# eif1axb Eukaryotic translation initiation factor 4C, Danio rerio

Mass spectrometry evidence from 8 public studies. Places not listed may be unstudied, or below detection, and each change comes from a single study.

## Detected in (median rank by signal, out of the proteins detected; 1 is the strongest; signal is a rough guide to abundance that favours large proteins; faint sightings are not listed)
- embryo — #720 of 3800 (1 study)
- endothelial cells — #560 of 2000 (1 study)
- larva — #790 of 1300 (1 study)
- larval trunk — #2100 of 5700 (1 study)
- sperm — #2300 of 4700 (1 study)
- PAC2 cells — #2600 of 6400 (1 study)
- liver — #2400 of 5200 (1 study)
- atrium — #2600 of 5300 (1 study)
- ventricle — #2600 of 5000 (1 study)

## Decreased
- zebrafish PAC2 embryonic cell line cultured cells | day 14 (stationary phase) vs day 8 (exponential phase) | 1.5-fold (n=4)
- zebrafish PAC2 embryonic cell line cultured cells | day 28 (late stationary phase) vs day 4 (early exponential phase) | 1.6-fold (n=3)
- zebrafish PAC2 embryonic cell line cultured cells | day 18 (early stationary phase) vs day 7 (mid-exponential phase) | 1.6-fold (n=3)